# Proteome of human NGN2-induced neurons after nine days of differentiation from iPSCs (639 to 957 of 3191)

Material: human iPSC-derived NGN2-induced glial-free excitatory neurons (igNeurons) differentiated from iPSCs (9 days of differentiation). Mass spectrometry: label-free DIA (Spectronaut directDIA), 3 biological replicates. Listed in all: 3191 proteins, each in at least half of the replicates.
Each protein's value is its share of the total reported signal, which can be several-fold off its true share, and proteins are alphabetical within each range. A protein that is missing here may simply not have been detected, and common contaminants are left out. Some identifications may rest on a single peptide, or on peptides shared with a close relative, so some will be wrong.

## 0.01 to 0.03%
AARSD1
AASDHPPT
ACAT2
ACOT13
ACSL4
ACTR1A
ADD2
AGK
AHSA1
AK2
ALDH4A1
ANXA7
AP3B2
AP3M1
AP3S1
APEH
APP
ARHGAP17
ARHGDIA
ARSF
ASAH1
ASNS
ATP12A
ATP2B3
ATP5MK
ATP6V0A1
ATP6V1H
BAX
BLVRA
BPHL
BSCL2
CACYBP
CADPS
CAPN1
CAPZA1
CCAR2
CD200
CD276
CD81
CIAPIN1
CISD2
CKAP5
CLASP1
CLDN6
CLTB
CMAS
CNRIP1
CNTNAP2
COIL
COPS6
CORO7
COX7A2
CPNE1
CSDE1
CSNK2A1
CSNK2B
CSTF3
CTSB
CUL3
CUL5
CYB5A
CYFIP2
CYRIB
DARS1
DCTN1
DCTN3
DCTN4
DDAH1
DDT
DDX3X
DDX46
DDX6
DENR
DHCR7
DLGAP4
DNAJA1
DNAJA2
DNM1L
DYNC1LI2
EIF2S1
EIF3A
EIF3E
EIF3F
EIF4A1
EIF4E
EIF4G1
EIF5
EIF6
ELOB
EMC1
EML4
ENAH
EPB41
EPB41L3
EPHX1
ERH
ERP44
FAHD1
FBL
FDPS
FH
FTH1
G3BP1
G3BP2
G6PD
GABARAPL2
GCA
GDAP1L1
GLG1
GLRX3
GMFB
GNAI2
GPD2
GRB2
GRHPR
GSN
GSPT1
GSR
GTF2I
HADHA
HARS1
HDLBP
HINT3
HMGB1
HMGB2
HMGCS1
HNRNPA1
HNRNPA3
HNRNPAB
HNRNPH3
HNRNPUL2
HP1BP3
HSD17B10
HSPA13
HSPA2
HSPA4L
IGF2BP3
IGFBPL1
IGLON5
IGSF3
IPO5
ISLR2
IST1
ITGB1
JUP
KARS1
KIF2A
KIF5B
KRT20
LAMP2
LARP1
LNPK
LONP1
LRRC40
LSS
LTA4H
LYPLA1
MACF1
MAP1S
MAP6
MAPRE2
MAPRE3
MARS1
MAT2A
MPZL1
MRPL12
MTCH2
NAP1L1
NAPG
NCALD
NCDN
NDUFA9
NDUFB8
NDUFS2
NDUFS3
NDUFS7
NDUFV1
NDUFV2
NFASC
NLN
NME1
NOVA2
NPC2
NPTN
NRAS
NRCAM
NSFL1C
NUCB1
NUDT21
OGDH
OPA1
OTUB1
PACS1
PALM
PBDC1
PCBP3
PCCB
PCSK1N
PDHA1
PDXP
PFAS
PFDN5
PFDN6
PFKM
PLPPR3
POLD1
POR
PPT1
PRKAR2B
PRMT1
PRPS1
PRPSAP2
PRXL2A
PSMA2
PSMB3
PSMC1
PSMC4
PSMC5
PSMD3
PSMD7
PTBP2
PUF60
RAB1A
RAB2A
RAB3A
RAB3C
RAB6B
RALY
RANGAP1
RARS1
RBM39
RDH11
RDH13
REEP1
RHOA
RHOB
RHOT2
RNH1
RPL13A
RPL17
RPL19
RPL21
RPL23A
RPL34
RPL38
RPN2
RPS23
RPS24
RPS7
RTCA
RTCB
SCG3
SEC11A
SEC13
SEC24C
SERPINH1
SFRP1
SH3BGRL3
SKP1
SLC25A1
SMS
SNAP91
SNCB
SND1
SNRNP70
SNRPF
SORD
SPCS3
SPTBN2
SRSF6
SSR1
SSR4
STAU1
STT3A
SUB1
SUCLA2
SUCLG1
SUGP2
SUGT1
SURF4
SYN1
SYNJ1
TBCA
TCEA1
THY1
TIA1
TIPRL
TM9SF3
TMED10
TMPO
TMTC3
TNKS1BP1
TNPO1
TOLLIP
TPM3
TPPP
TPPP3
TRIM2
TRIM71
TRMT10C
TUBB6
TXNDC12
TXNDC5
UBA2
UBA6
UBAP2L
UBE2M
UBE2N
UFM1
UGGT1
USO1
VBP1
WDR47
WDR77
XIRP2
XRCC1
ZC2HC1A
ZNF428
ZYX